Schizosaccharomyces pombe Suppressor protein of bem1/bed5 double mutants (vps4) [Q09803]

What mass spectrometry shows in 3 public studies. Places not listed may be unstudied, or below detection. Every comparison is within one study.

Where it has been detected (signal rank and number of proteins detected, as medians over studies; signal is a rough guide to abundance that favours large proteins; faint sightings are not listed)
  cultured cells [no. 1500 of 2400 (3 studies, 1100 to 2000)]

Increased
  fission yeast p41-nmt1:slp1 cells grown in EMM; thiamine (5 h, slp1 repression) vs 0 h: 1.7-fold (n=4)
  fission yeast p41-nmt1:slp1 cells grown in EMM; thiamine (6 h, slp1 repression) vs 0 h: 1.7-fold (n=4)